## S100A1 (Protein S100-A1), Sus scrofa [K7GQ50]

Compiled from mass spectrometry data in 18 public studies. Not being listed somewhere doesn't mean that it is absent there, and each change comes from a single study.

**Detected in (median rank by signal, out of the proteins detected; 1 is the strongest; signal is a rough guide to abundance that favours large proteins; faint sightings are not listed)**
• cerebral cortex	#64 of 4600 (1 study)
• caudate nucleus	#100 of 5100 (1 study)
• endometrium	#290 of 5100 (1 study)
• heart left ventricle	#200 of 2400 (2 studies, 140 to 260)
• heart	#190 of 1400 (1 study)
• heart	#260 of 2400 (1 study)
• breast	#320 of 2200 (1 study)
• pancreas	#590 of 6900 (1 study)
• fermented sausage (Sus scrofa with Lactococcus lactis)	#400 of 1900 (1 study)
• stomach fundus	#580 of 2400 (1 study)
• stomach pylorus	#680 of 3000 (1 study)
• skeletal muscle	#550 of 1900 (2 studies, 130 to 970)
• vocal fold	#530 of 1600 (1 study)
• cerebrospinal fluid	#400 of 740 (1 study)
• pancreatic ductal organoids	#1800 of 8300 (1 study)
• small intestine submucosa	#770 of 1300 (1 study)
• lung upper lobe	#1400 of 2900 (1 study)
• lung lower lobe	#1500 of 3200 (1 study)
• anterior pituitary cells	#2300 of 6400 (1 study)
• granulosa cells	#2100 of 3100 (1 study)
• longissimus dorsi muscle	#3100 of 5100 (1 study)

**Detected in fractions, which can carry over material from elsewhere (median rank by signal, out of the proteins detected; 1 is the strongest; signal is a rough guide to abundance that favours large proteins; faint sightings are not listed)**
• breast, decellularized extracellular matrix	#360 of 1300 (1 study)

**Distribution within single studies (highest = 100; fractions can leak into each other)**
• distal colon 100, proximal colon 62, jejunum 42

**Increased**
• 240 days vs 60 days of age — backfat of Ningxiang barrow pigs — 2.2x (n=3)
• 360 days vs 60 days of age — backfat of Ningxiang barrow pigs — 2.2x (n=3)
• 6 months vs 0 months old, large-body Lijiang pigs — longissimus dorsi muscle of large-body Lijiang pigs — 2x (n=3)
• Duchenne muscular dystrophy model (DMD exon 52 deletion) vs wild type — skeletal muscle (tibialis cranialis) of 3.5-month-old pigs — 15x (n=3)